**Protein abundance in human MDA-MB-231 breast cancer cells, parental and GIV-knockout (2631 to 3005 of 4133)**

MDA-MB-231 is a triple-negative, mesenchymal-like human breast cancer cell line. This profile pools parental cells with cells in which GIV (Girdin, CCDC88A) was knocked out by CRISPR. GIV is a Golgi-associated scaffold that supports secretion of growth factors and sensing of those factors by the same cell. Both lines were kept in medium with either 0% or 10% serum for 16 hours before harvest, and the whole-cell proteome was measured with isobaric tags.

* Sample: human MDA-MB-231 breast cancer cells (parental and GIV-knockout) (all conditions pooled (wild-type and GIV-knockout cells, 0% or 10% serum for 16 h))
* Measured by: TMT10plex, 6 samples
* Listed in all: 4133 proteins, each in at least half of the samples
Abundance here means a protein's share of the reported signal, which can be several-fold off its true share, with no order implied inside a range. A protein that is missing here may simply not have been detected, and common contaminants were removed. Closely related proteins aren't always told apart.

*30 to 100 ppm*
ABHD6; ABLIM1; ACAD8; ACOT13; ACP2; ADAM17; ADAM9; AGO2; AKR1C3; ARL1; ARPC1B; ATP5MF; AUP1; AURKB; BBX; BCKDHA; BOLA2; BPHL; BTAF1; CALCOCO2; CBFB; CBR4; CCDC12.
CCDC50; CCNB1; CD276; CD2BP2; CDC16; CDK9; CDKAL1; CEP55; CHMP2B; CLPTM1L; COA6; COL4A2; COL7A1; CPNE8; CSPG4; CUX1; CYB5B; DAPK3; DCPS; DHPS; DHX37; DHX8; DPF2.
DUSP12; DVL2; EDEM3; EIF2B5; ELP3; EMC3; ERGIC1; ETFDH; FAF1; FAM177A1; FASTKD5; FNBP1; FUCA2; FYTTD1; GALNT1; GDI1; GHDC; GIGYF2; GIT2; GNAI3; GOLIM4; GPATCH4; GPC1.
GRIPAP1; GSK3A; GSTM1; GTF2B; GTF2H1; HACL1; HLA-B; HS2ST1; ILKAP; INTS12; IRF2BPL; ISCA2; ITGB5; JUND; KDSR; KIF14; KIF22; KPNA1; LAMTOR3; LEMD3; LIG1; LRRFIP2; MAIP1.
MAK16; MAN1B1; MAOA; MAP2K3; MAX; MCRIP1; ME3; MED1; MFF; MGST3; MICAL2; MORC2; MRPL42; MRPL53; MRPL55; MRPS30; MSTO1; MTOR; NDUFB10; NDUFB11; NDUFS5; NEK7; NEK9.
NIPBL; NMRAL1; NT5DC2; NUBP2; NUBPL; NUDCD3; NUDT1; NUSAP1; OVCA2; PALM2AKAP2; PCF11; PDIA5; PDPR; PFDN4; PHIP; PHLDB2; PITHD1; POLD2; POLRMT; PON2; PPIC; PPP1R7; PPP4R1.
PPP4R3A; PRKAR1B; PRNP; PROCR; PRORP; PRRC1; PVR; PYCR3; QTRT1; QTRT2; RAB5A; RASA1; RBMS1; RDH13; RFC2; RIDA; RING1; RNF2; RPS6KA1; RTF1; RTL8A; S100P; SCAF1.
SCAF4; SDC1; SEC11A; SEC61B; SH2D4A; SIL1; SLC25A20; SMARCB1; SNCA; SNRPE; SNX27; SNX9; SORBS3; SPOUT1; SPTY2D1; STEAP3; STK39; STRN3; STRN4; STXBP1; TAOK3; TERF2; TFIP11.
THOC5; THOC6; TMED5; TMTC3; TNS3; TOR1B; TPM1; TPM2; TRIM33; TTC38; TXNIP; UBL5; UPP1; VPS33A; WDR18; YBX3; YKT6; YTHDF1; ZC3HC1; ZFPL1; ZMYM3; ZNF281.

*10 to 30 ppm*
AAK1; ABCB10; ACADS; ACSS2; ADPRS; AGRN; AKAP17A; ANAPC1; ANKFY1; ANKRD17; APIP; APOE; ARFIP2; ATAD2; ATL2; ATP2B4; ATP2C1; ATP5PB; ATP6V1H; BCL2L13; BCL7B; BRD8; C1orf52; C8orf82; CARHSP1.
CDC20; CDK12; CEMIP2; CHCHD4; CHD3; CHTOP; CIAO1; CNOT3; COL8A1; COQ9; COX6B1; CPSF1; CRYZL1; CSF1; CSTF2T; CUSTOS; DHRS1; DIMT1; DYNLRB1; DYRK1A; Transmembrane 9 superfamily member (E9PSI1); EHBP1L1; EHD3; EIF2B2; EIF4E2.
EIPR1; ELP1; ENPP4; ERCC2; EXOC5; F11R; FADS1; FAM114A2; FYCO1; GDA; GLIPR2; GMEB1; GMPPA; GNPAT; GOLGA5; GPD1L; GPX4; GPX8; GSTK1; 40S ribosomal protein S15a (H3BN98); HEBP2; HMGXB4; IRF2BP1; ISOC1; KIF3B.
LAMTOR5; LRWD1; LYPLAL1; MAP2K4; METTL3; MFGE8; MICAL3; MPG; MRPS17; MRPS26; MRPS6; MX1; MYEF2; NAGA; NDUFA4; NDUFAF3; NFKB1; NHLRC2; NMNAT1; NOB1; NPC2; NPM3; NT5DC1; NUBP1; ODR4.
OSTM1; PACS1; PAIP1; PAPOLA; PARVA; PBXIP1; PDXDC1; PHF3; PLCB3; PMF1; PPHLN1; PPP6R3; PRPSAP1; PSMG3; PTPRG; PUM1; RAP2B; RBM15B; RBM45; RBM5; RNASEH2C; RPLP0P6; RPP14; RRAGC; RSRC1.
RTRAF; RWDD4; SCAMP1; SDC4; SLC25A19; SLC38A2; SNCG; SNRNP27; SP100; SPRYD4; STAT5B; STBD1; STRN; STX5; SUPT4H1; SYNE2; SYNM; TAP1; TATDN1; TBC1D2; TERF2IP; TLE3; TMA7; TNFAIP2; TP53I3.
TP53RK; TRAPPC4; TRIM26; TRIP12; TRMT2A; TSPYL1; TTC13; TTC4; TUBGCP3; TWSG1; UBE2H; UBQLN4; UTP4; VAC14; WASHC4; WDR26; WFS1; ZFP91; ZNF22.